# Small molecules in cecal contents of Swiss Webster mice colonized with a five-member defined gut community

Germ-free male Swiss Webster mice were colonized with five human gut bacteria (Bacteroides thetaiotaomicron, Edwardsiella tarda, Collinsella aerofaciens, Eubacterium rectale and Parabacteroides distasonis), and cecal contents were collected four weeks later from three sections of each cecum. Extracts were analyzed by HILIC LC-MS in positive mode and matched to a library of authentic standards.

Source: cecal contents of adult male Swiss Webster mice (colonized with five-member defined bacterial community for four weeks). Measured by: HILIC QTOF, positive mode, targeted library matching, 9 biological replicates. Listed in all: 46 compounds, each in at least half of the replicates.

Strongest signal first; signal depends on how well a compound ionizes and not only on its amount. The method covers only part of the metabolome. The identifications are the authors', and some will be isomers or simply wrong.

rank	metabolite
1	Choline
2	Creatinine
3	N-Acetylputrescine
4	Leucine or Norleucine
5	Phenylalanine
6	Glycerophosphocholine
7	Creatine
8	Cadaverine
9	Betaine
10	Glutamic acid
11	Lysine
12	N6,N6,N6-Trimethyllysine
13	1-Methylnicotinamide
14	Methionine
15	Corticosterone or Reichstein's substance S
16	Carnitine
17	Putrescine
18	Methylnicotinic acid
19	Citrulline
20	N-Acetyllysine
21	Linolenic acid
22	N-Methyl-aspartic acid
23	Phenylethanolamine
24	Acetylcholine
25	Aspartic acid
26	Tyrosine
27	Adipic acid
28	5,6-Dihydrothymine
29	Adenine
30	5-Methoxyindole-3-acetic acid
31	1-Aminocyclopropane-1-carboxylic acid
32	Cinnamic acid
33	Tauroursodeoxycholic acid
34	5-Valerolactone
35	Cortisone
36	Trigonelline
37	Agmatine
38	Catechol
39	Spermine
40	Ursocholic acid
41	Lithocholic acid
42	Deoxycytidine
43	3,5-Dimethoxyphenol
44	Taurine
45	Carnosine
46	Heptanoic acid

Choline and creatinine dominate the signal. Bacterial amino acid decarboxylation products are present, including N-acetylputrescine, cadaverine, putrescine and agmatine. Raffinose was not detected among the listed compounds, consistent with its fermentation by the community.